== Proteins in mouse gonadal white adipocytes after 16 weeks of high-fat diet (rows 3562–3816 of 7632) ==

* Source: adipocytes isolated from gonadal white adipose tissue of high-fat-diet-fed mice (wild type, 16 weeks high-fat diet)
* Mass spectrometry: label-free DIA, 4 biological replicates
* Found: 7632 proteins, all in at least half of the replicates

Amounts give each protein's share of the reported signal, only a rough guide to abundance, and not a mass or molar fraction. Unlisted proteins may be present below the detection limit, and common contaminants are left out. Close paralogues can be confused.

3562. CD99 antigen-like protein 2 (Cd99l2)  22 ppm
3563. DNA repair protein RAD50 (Rad50)  22 ppm
3564. Ataxin-2 (Atxn2)  22 ppm
3565. Pre-rRNA-processing protein TSR2 homolog (Tsr2)  22 ppm
3566. Golgi SNAP receptor complex member 2 (Gosr2)  22 ppm
3567. Ubiquilin-4 (Ubqln4)  22 ppm
3568. Transcription initiation factor IIA subunit 1 (Gtf2a1)  22 ppm
3569. EARP and GARP complex-interacting protein 1 (Eipr1)  22 ppm
3570. Ribosomal protein eL22-like 1 (Rpl22l1)  22 ppm
3571. RWD domain-containing protein 1 (Rwdd1)  22 ppm
3572. Septin-5 (Septin5)  22 ppm
3573. Dihydrofolate reductase (Dhfr)  22 ppm
3574. Polyadenylate-binding protein (Pabpc4)  22 ppm
3575. Exosome complex component RRP45 (Exosc9)  22 ppm
3576. Slc35a4  22 ppm
3577. Epsin-1 (Epn1)  22 ppm
3578. HEAT repeat-containing protein 3 (Heatr3)  22 ppm
3579. Spliceosome associated factor 3, U4/U6 recycling protein (Sart3)  22 ppm
3580. Mitogen-activated protein kinase kinase kinase 10 (Map3k10)  22 ppm
3581. S-adenosylhomocysteine hydrolase-like protein 1 (Ahcyl1)  22 ppm
3582. Schlafen family member 5 (Slfn5)  22 ppm
3583. Complement factor H (Cfh)  22 ppm
3584. Protein FAM91A1 (Fam91a1)  22 ppm
3585. Small ribosomal subunit protein uS10m (Mrps10)  22 ppm
3586. Procollagen C-endopeptidase enhancer 1 (Pcolce)  22 ppm
3587. Cytosolic Fe-S cluster assembly factor NUBP1 (Nubp1)  22 ppm
3588. U4/U6 small nuclear ribonucleoprotein Prp4 (Prpf4)  22 ppm
3589. Sister chromatid cohesion protein PDS5 homolog A (Pds5a)  22 ppm
3590. Aspartoacylase (Aspa)  22 ppm
3591. Ribonucleoprotein PTB-binding 1 (Raver1)  22 ppm
3592. WD repeat-containing protein 48 (Wdr48)  22 ppm
3593. m-AAA protease-interacting protein 1, mitochondrial (Maip1)  22 ppm
3594. TIP41-like protein (Tiprl)  22 ppm
3595. Plexin-A2 (Plxna2)  22 ppm
3596. Alpha-crystallin B chain (Cryab)  22 ppm
3597. WD repeat-containing protein 81 (Wdr81)  22 ppm
3598. Cytosolic iron-sulfur assembly component 2A (Ciao2a)  22 ppm
3599. Methyl-CpG-binding domain protein 2 (Mbd2)  22 ppm
3600. Superkiller complex protein 8 (Skic8)  22 ppm
3601. Diphosphoinositol polyphosphate phosphohydrolase 1 (Nudt3)  22 ppm
3602. Argininosuccinate synthase (Ass1)  22 ppm
3603. Ribosome-releasing factor 2, mitochondrial (Gfm2)  22 ppm
3604. E3 ubiquitin-protein ligase RNF31 (Rnf31)  22 ppm
3605. Large ribosomal subunit protein uL24m (Mrpl24)  22 ppm
3606. Bifunctional 3'-phosphoadenosine 5'-phosphosulfate synthase 1 (Papss1)  22 ppm
3607. GPI-anchor transamidase component GPAA1 (Gpaa1)  22 ppm
3608. Pleckstrin homology domain-containing family H member 2 (Plekhh2)  22 ppm
3609. Cytosolic 5'-nucleotidase 3A (Nt5c3a)  22 ppm
3610. Cytokine-like nuclear factor N-PAC (Glyr1)  22 ppm
3611. Mitochondrial import inner membrane translocase subunit Tim29 (Timm29)  22 ppm
3612. Tubulin-specific chaperone C (Tbcc)  22 ppm
3613. Glucose-6-phosphatase 3 (G6pc3)  22 ppm
3614. Myelin expression factor 2 (Myef2)  22 ppm
3615. Immunoglobulin superfamily member 8 (Igsf8)  22 ppm
3616. WASH complex subunit 4 (Washc4)  22 ppm
3617. Protein FAM114A2 (Fam114a2)  22 ppm
3618. Protein phosphatase methylesterase 1 (Ppme1)  22 ppm
3619. Intersectin-2 (Itsn2)  22 ppm
3620. N-myc-interactor (Nmi)  22 ppm
3621. Retinol dehydrogenase 13 (Rdh13)  22 ppm
3622. E3 ubiquitin-protein ligase RNF126 (Rnf126)  22 ppm
3623. Disintegrin and metalloproteinase domain-containing protein 15 (Adam15)  22 ppm
3624. Arylsulfatase B (Arsb)  22 ppm
3625. Adipogenin (Adig)  22 ppm
3626. Small ribosomal subunit protein mS40 (Mrps18b)  22 ppm
3627. Galectin-8 (Lgals8)  22 ppm
3628. DnaJ homolog subfamily B member 6 (Dnajb6)  22 ppm
3629. HEAT repeat-containing protein 5B (Heatr5b)  21 ppm
3630. tRNA (guanosine(18)-2'-O)-methyltransferase TARBP1 (Tarbp1)  21 ppm
3631. Antiviral innate immune response receptor RIG-I (Rigi)  21 ppm
3632. Cleavage stimulation factor subunit 3 (Cstf3)  21 ppm
3633. Ras-related protein Rab-34 (Rab34)  21 ppm
3634. NAD(P)H pyrophosphatase NUDT13, mitochondrial (Nudt13)  21 ppm
3635. Large ribosomal subunit protein bL19m (Mrpl19)  21 ppm
3636. Endoplasmic reticulum mannosyl-oligosaccharide 1,2-alpha-mannosidase (Man1b1)  21 ppm
3637. ATP-dependent 6-phosphofructokinase, muscle type (Pfkm)  21 ppm
3638. Activating signal cointegrator 1 complex subunit 3 (Ascc3)  21 ppm
3639. DNA methyltransferase 1-associated protein 1 (Dmap1)  21 ppm
3640. Zinc finger SWIM domain-containing protein 8 (Zswim8)  21 ppm
3641. Peripheral plasma membrane protein CASK (Cask)  21 ppm
3642. Mapk-regulated corepressor-interacting protein 1 (Mcrip1)  21 ppm
3643. Exosome complex component RRP43 (Exosc8)  21 ppm
3644. A kinase anchor protein 11 (Akap11)  21 ppm
3645. ER degradation-enhancing alpha-mannosidase-like protein 3 (Edem3)  21 ppm
3646. Docking protein 1 (Dok1)  21 ppm
3647. NEDD8 ultimate buster 1 (Nub1)  21 ppm
3648. Immunity-related GTPase family M protein 3 (Igtp)  21 ppm
3649. Small acidic protein (Smap)  21 ppm
3650. Junction plakoglobin (Jup)  21 ppm
3651. Insulin-like growth factor 2 mRNA-binding protein 2 (Igf2bp2)  21 ppm
3652. Biogenesis of lysosome-related organelles complex 1 subunit 3 (Bloc1s3)  21 ppm
3653. Large ribosomal subunit protein uL15m (Mrpl15)  21 ppm
3654. Exosome complex component MTR3 (Exosc6)  21 ppm
3655. Protein scribble homolog (Scrib)  21 ppm
3656. DDRGK domain-containing protein 1 (Ddrgk1)  21 ppm
3657. Endonuclease G, mitochondrial (Endog)  21 ppm
3658. Glutathione peroxidase 3 (Gpx3)  21 ppm
3659. Ras-related protein Rab-24 (Rab24)  21 ppm
3660. Small ribosomal subunit protein mS23 (Mrps23)  21 ppm
3661. Cyclin-dependent kinase 4 (Cdk4)  21 ppm
3662. Telomerase protein component 1 (Tep1)  21 ppm
3663. Sideroflexin-5 (Sfxn5)  21 ppm
3664. Caspase recruitment domain-containing protein 19 (Card19)  21 ppm
3665. C-terminal-binding protein 2 (Ctbp2)  21 ppm
3666. Myeloid cell nuclear differentiation antigen-like protein (Mndal)  21 ppm
3667. Cation channel sperm-associated protein subunit epsilon-like protein (Catspere2)  21 ppm
3668. Uracil phosphoribosyltransferase homolog (Uprt)  21 ppm
3669. Transforming growth factor-beta-induced protein ig-h3 (Tgfbi)  21 ppm
3670. Transmembrane protein 104 (Tmem104)  21 ppm
3671. Tyrosine-protein kinase HCK (Hck)  21 ppm
3672. Large ribosomal subunit protein bL28m (Mrpl28)  21 ppm
3673. AP-1 complex subunit gamma-like 2 (Ap1g2)  21 ppm
3674. Optineurin (Optn)  21 ppm
3675. Selenide, water dikinase 2 (Sephs2)  21 ppm
3676. Protein phosphatase inhibitor 2 (Ppp1r2)  21 ppm
3677. WD repeat-containing protein 18 (Wdr18)  21 ppm
3678. WD repeat- and FYVE domain-containing protein 4 (Wdfy4)  21 ppm
3679. E3 ubiquitin-protein ligase TRIM56 (Trim56)  21 ppm
3680. CCR4-NOT transcription complex subunit 1 (Cnot1)  21 ppm
3681. SH3 domain-binding protein 1 (Sh3bp1)  21 ppm
3682. Uridine-cytidine kinase 1 (Uck1)  21 ppm
3683. Sulfite oxidase, mitochondrial (Suox)  21 ppm
3684. Ran-binding protein 9 (Ranbp9)  21 ppm
3685. Voltage-dependent calcium channel subunit alpha-2/delta-1 (Cacna2d1)  21 ppm
3686. Serine/arginine-rich splicing factor 4 (Srsf4)  21 ppm
3687. RNA-binding protein 20 (Rbm20)  21 ppm
3688. Distal membrane-arm assembly complex protein 1 (Dmac1)  21 ppm
3689. Cyclin-dependent kinase 5 (Cdk5)  21 ppm
3690. Tetranectin (Clec3b)  21 ppm
3691. Phospholysine phosphohistidine inorganic pyrophosphate phosphatase (Lhpp)  21 ppm
3692. Exocyst complex component 6 (Exoc6)  21 ppm
3693. Interferon-induced, double-stranded RNA-activated protein kinase (Eif2ak2)  21 ppm
3694. AarF domain-containing protein kinase 1 (Adck1)  21 ppm
3695. TAF15 RNA polymerase II, TATA box binding protein (TBP)-associated factor (Taf15)  21 ppm
3696. Ceramide transfer protein (Cert1)  21 ppm
3697. Tetraspanin-9 (Tspan9)  21 ppm
3698. Transmembrane protein 119 (Tmem119)  21 ppm
3699. Glucosamine-6-phosphate deaminase 2 (Gnpda2)  21 ppm
3700. Interferon regulatory factor 5 (Irf5)  21 ppm
3701. Diphosphomevalonate decarboxylase (Mvd)  21 ppm
3702. Nicotinate phosphoribosyltransferase (Naprt)  21 ppm
3703. Chloride channel CLIC-like protein 1 (Clcc1)  21 ppm
3704. Deubiquitinase OTUD6B (Otud6b)  21 ppm
3705. RUS family member 1 (Rusf1)  21 ppm
3706. COMM domain-containing protein 4 (Commd4)  21 ppm
3707. Vesicle-associated membrane protein 7 (Vamp7)  21 ppm
3708. COMM domain-containing protein 1 (Commd1)  21 ppm
3709. Methylosome subunit pICln (Clns1a)  21 ppm
3710. Ubiquitin carboxyl-terminal hydrolase 9Y (Usp9y)  21 ppm
3711. Volume-regulated anion channel subunit LRRC8A (Lrrc8a)  21 ppm
3712. Glucose 1,6-bisphosphate synthase (Pgm2l1)  21 ppm
3713. Predicted gene, 56451 (Gm56451)  21 ppm
3714. Exosome RNA helicase MTR4 (Mtrex)  21 ppm
3715. RNA-binding protein 47 (Rbm47)  21 ppm
3716. Vitronectin (Vtn)  21 ppm
3717. Conserved oligomeric Golgi complex subunit 4 (Cog4)  21 ppm
3718. Phosphopantothenate--cysteine ligase (Ppcs)  21 ppm
3719. Mitochondrial Rho GTPase 2 (Rhot2)  21 ppm
3720. Metal transporter CNNM2 (Cnnm2)  21 ppm
3721. E3 ubiquitin-protein ligase Itchy (Itch)  21 ppm
3722. Ubiquitin conjugation factor E4 A (Ube4a)  21 ppm
3723. Phosphoinositide 3-kinase regulatory subunit 4 (Pik3r4)  21 ppm
3724. Histidine--tRNA ligase, mitochondrial (Hars2)  21 ppm
3725. Protein MON2 homolog (Mon2)  21 ppm
3726. Ankycorbin (Rai14)  21 ppm
3727. Splicing factor 3B subunit 4 (Sf3b4)  21 ppm
3728. Peroxisomal membrane protein 2 (Pxmp2)  21 ppm
3729. mRNA turnover protein 4 homolog (Mrto4)  21 ppm
3730. Protein-S-isoprenylcysteine O-methyltransferase (Icmt)  21 ppm
3731. DNA-directed RNA polymerases I, II, and III subunit RPABC2 (Polr2f)  21 ppm
3732. E3 ubiquitin-protein ligase HECTD3 (Hectd3)  21 ppm
3733. Arsenite methyltransferase (As3mt)  21 ppm
3734. La-related protein 4 (Larp4)  21 ppm
3735. Polymerase delta-interacting protein 2 (Poldip2)  21 ppm
3736. Golgin subfamily A member 5 (Golga5)  21 ppm
3737. Trans-L-3-hydroxyproline dehydratase (L3hypdh)  21 ppm
3738. Phosphomevalonate kinase (Pmvk)  21 ppm
3739. Stabilin-1 (Stab1)  21 ppm
3740. Nuclear pore complex protein Nup50 (Nup50)  20 ppm
3741. Beta-galactosidase-1-like protein (Glb1l)  20 ppm
3742. Vacuolar fusion protein CCZ1 homolog (Ccz1)  20 ppm
3743. Protein FAM210A (Fam210a)  20 ppm
3744. 5'-3' exonuclease PLD4 (Pld4)  20 ppm
3745. Extracellular matrix protein 1 (Ecm1)  20 ppm
3746. Inactive hydroxysteroid dehydrogenase-like protein 1 (Hsdl1)  20 ppm
3747. Rho GTPase-activating protein 10 (Arhgap10)  20 ppm
3748. Phosphatidylinositol 3-kinase catalytic subunit type 3 (Pik3c3)  20 ppm
3749. Serine palmitoyltransferase 2 (Sptlc2)  20 ppm
3750. Ubiquitin-conjugating enzyme E2 Q1 (Ube2q1)  20 ppm
3751. N-acetyltransferase ESCO1 (Esco1)  20 ppm
3752. 1-phosphatidylinositol 4,5-bisphosphate phosphodiesterase gamma-1 (Plcg1)  20 ppm
3753. Broad substrate specificity ATP-binding cassette transporter ABCG2 (Abcg2)  20 ppm
3754. DNA replication licensing factor MCM7 (Mcm7)  20 ppm
3755. Man(5)GlcNAc(2)-PP-dolichol translocation protein RFT1 (Rft1)  20 ppm
3756. Cytochrome b (Mt-Cyb)  20 ppm
3757. Coiled-coil domain-containing protein 6 (Ccdc6)  20 ppm
3758. Ankyrin repeat domain-containing protein 13A (Ankrd13a)  20 ppm
3759. Serine/threonine-protein kinase A-Raf (Araf)  20 ppm
3760. Peptidyl-prolyl cis-trans isomerase FKBP10 (Fkbp10)  20 ppm
3761. SUN domain-containing protein 1 (Sun1)  20 ppm
3762. Large ribosomal subunit protein uL1m (Mrpl1)  20 ppm
3763. Transmembrane protein 214 (Tmem214)  20 ppm
3764. Delta-1-pyrroline-5-carboxylate synthase (Aldh18a1)  20 ppm
3765. NAD-capped RNA hydrolase NUDT12 (Nudt12)  20 ppm
3766. Melanoma inhibitory activity protein 2 (Mia2)  20 ppm
3767. Complex I intermediate-associated protein 30, mitochondrial (Ndufaf1)  20 ppm
3768. SAM and SH3 domain-containing protein 1 (Sash1)  20 ppm
3769. Charged multivesicular body protein 7 (Chmp7)  20 ppm
3770. FAS-associated death domain protein (Fadd)  20 ppm
3771. Zinc finger, imprinted 1 (Zim1)  20 ppm
3772. Replication protein A 32 kDa subunit (Rpa2)  20 ppm
3773. Small ribosomal subunit protein uS14m (Mrps14)  20 ppm
3774. Dolichol kinase (Dolk)  20 ppm
3775. Cytohesin-1 (Cyth1)  20 ppm
3776. Methylmalonyl-CoA epimerase, mitochondrial (Mcee)  20 ppm
3777. Tensin-2 (Tns2)  20 ppm
3778. Autophagy-related protein 9A (Atg9a)  20 ppm
3779. Microsomal triglyceride transfer protein large subunit (Mttp)  20 ppm
3780. Cyclin-dependent kinase 6 (Cdk6)  20 ppm
3781. Protein argonaute-2 (Ago2)  20 ppm
3782. Neuferricin (Cyb5d2)  20 ppm
3783. Receptor expression-enhancing protein 3 (Reep3)  20 ppm
3784. Enolase-phosphatase E1 (Enoph1)  20 ppm
3785. Mothers against decapentaplegic homolog 1 (Smad1)  20 ppm
3786. YLP motif-containing protein 1 (Ylpm1)  20 ppm
3787. SR-related and CTD-associated factor 8 (Scaf8)  20 ppm
3788. pre-rRNA 2'-O-ribose RNA methyltransferase FTSJ3 (Ftsj3)  20 ppm
3789. Guanine nucleotide exchange factor VAV3 (Vav3)  20 ppm
3790. Ubiquitin-conjugating enzyme E2 variant 3 (Uevld)  20 ppm
3791. TATA element modulatory factor (Tmf1)  20 ppm
3792. mRNA export factor (Rae1)  20 ppm
3793. Apolipoprotein C-IV (Apoc4)  20 ppm
3794. BET1-like protein (Bet1l)  20 ppm
3795. Interferon-activable protein 205-A (Ifi205a)  20 ppm
3796. Coiled-coil domain-containing protein 134 (Ccdc134)  20 ppm
3797. Ras-related protein Rab-33B (Rab33b)  20 ppm
3798. WD repeat-containing protein 44 (Wdr44)  20 ppm
3799. Endoplasmic reticulum lectin 1 (Erlec1)  20 ppm
3800. Oxygen-dependent coproporphyrinogen-III oxidase, mitochondrial (Cpox)  20 ppm
3801. Serine/threonine-protein phosphatase 6 regulatory subunit 1 (Ppp6r1)  20 ppm
3802. DNA-directed RNA polymerase II subunit RPB2 (Polr2b)  20 ppm
3803. Poly(A) RNA polymerase, mitochondrial (Mtpap)  20 ppm
3804. Nuclear pore complex protein Nup214 (Nup214)  20 ppm
3805. LIM domain-containing protein 1 (Limd1)  20 ppm
3806. Kelch-like protein 22 (Klhl22)  20 ppm
3807. TLC domain-containing protein 1 (Tlcd1)  20 ppm
3808. Paired immunoglobulin-like receptor B (Pirb)  20 ppm
3809. Eukaryotic translation initiation factor 4E type 3 (Eif4e3)  20 ppm
3810. Fasciculation and elongation protein zeta-2 (Fez2)  20 ppm
3811. Transmembrane and coiled-coil domain protein 3 (Tmcc3)  20 ppm
3812. ADP-ribosylation factor GTPase-activating protein 3 (Arfgap3)  20 ppm
3813. Ubiquitin-conjugating enzyme E2 R2 (Ube2r2)  20 ppm
3814. HEAT repeat-containing protein 1 (Heatr1)  20 ppm
3815. Ethanolamine-phosphate cytidylyltransferase (Pcyt2)  20 ppm
3816. Lysosomal cobalamin transport escort protein LMBD1 (Lmbrd1)  20 ppm